== Soluble hippocampal proteins in STAT1 knockout versus wild-type mice ==

STAT1 is the transcription factor that carries signals from interferon-alpha and interferon-gamma receptors to the nucleus, and it drives many interferon-regulated genes. Here, hippocampi from adult female mice with a targeted disruption of Stat1 and from wild-type mice, kept without any infection, were homogenized in detergent-free buffer, and the soluble proteins were compared by label-free data-independent mass spectrometry.

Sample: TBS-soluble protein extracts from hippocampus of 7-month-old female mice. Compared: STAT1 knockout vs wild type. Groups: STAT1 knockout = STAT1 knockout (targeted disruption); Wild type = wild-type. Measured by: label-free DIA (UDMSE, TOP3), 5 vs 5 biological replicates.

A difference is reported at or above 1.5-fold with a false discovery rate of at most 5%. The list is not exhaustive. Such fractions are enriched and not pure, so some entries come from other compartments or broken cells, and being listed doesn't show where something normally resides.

Of 1454 proteins compared, 1 was higher and none lower in “STAT1 knockout” than in “Wild type”.

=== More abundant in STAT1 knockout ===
gene,protein,fold,replicates agreeing
Hebp1,Heme-binding protein 1,3.8x,5/5

Heme-binding protein 1 is higher in the knockout hippocampus, a shift that was also seen at the transcript level in this mouse model. Because only the detergent-free soluble fraction was analysed, changes in membrane proteins would largely be missed.